## PRPF38B, Pre-mRNA-splicing factor 38B in Gallus gallus

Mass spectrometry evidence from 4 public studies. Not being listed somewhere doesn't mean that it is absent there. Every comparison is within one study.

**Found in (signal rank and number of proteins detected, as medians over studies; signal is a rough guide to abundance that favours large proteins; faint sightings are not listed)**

chondrogenic micromass culture | #1200 of 5900 (1 study)
bursa of Fabricius (Gallus gallus with Reticuloendotheliosis virus) | #1400 of 5600 (1 study)
DT40 cells | #2200 of 4100 (1 study)

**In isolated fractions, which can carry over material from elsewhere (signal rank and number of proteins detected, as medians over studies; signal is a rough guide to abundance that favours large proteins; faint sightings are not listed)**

DT40 cells, chromatin | #680 of 4200 (1 study)

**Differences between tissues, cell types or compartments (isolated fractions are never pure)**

migrasomes (collagen) vs cell body, in Gallus gallus embryo cells: 1.3x lower (n=3)